# At1g09150 (thale cress) hypothetical protein in Arabidopsis thaliana

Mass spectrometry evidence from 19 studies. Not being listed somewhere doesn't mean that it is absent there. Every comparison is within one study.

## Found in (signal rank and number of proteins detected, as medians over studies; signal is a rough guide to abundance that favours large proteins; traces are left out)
- whole plant [no. 2100 of 7700 (2 studies, 1800 to 2500)]
- cultured cells [no. 2000 of 4700 (2 studies, 1700 to 2300)]
- seed [no. 2600 of 7800 (1 study)]
- seedling [no. 2500 of 6100 (5 studies, 1800 to 3200)]
- root [no. 3100 of 7100 (4 studies, 2700 to 3200)]
- shoot [no. 3200 of 6100 (2 studies, 2800 to 3600)]
- cell suspension culture [no. 3000 of 4800 (1 study)]
- rosette [no. 3000 of 4600 (2 studies, 2400 to 3600)]

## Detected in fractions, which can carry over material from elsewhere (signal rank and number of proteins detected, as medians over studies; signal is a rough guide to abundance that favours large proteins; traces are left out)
- cell suspension culture, soluble fraction [no. 1200 of 6000 (1 study)]

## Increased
- Arabidopsis thaliana suspension cell cultures; phosphate vs phosphate-starved: 1.5-fold (n=4)
- seeds of Arabidopsis thaliana accession Cvi-0 vs seeds of Arabidopsis thaliana accession Col-0; Cvi-0 vs Col-0, imbibed seeds, polysomal fraction: 3.2-fold (n=3)

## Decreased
- Arabidopsis thaliana Col-0 plants; carbon starvation vs control with carbon: 1.5-fold (n=4)
- Arabidopsis thaliana Col-0 plants; nitrogen starvation vs control with nitrogen: 1.8-fold (n=4)
- Arabidopsis thaliana plants; carbon starvation vs control with carbon, in atg5 knockout: 1.6-fold (n=4)
- Arabidopsis thaliana plants; nitrogen starvation vs control with nitrogen, in atg5 knockout: 1.7-fold (n=4); this study has 4 more such comparisons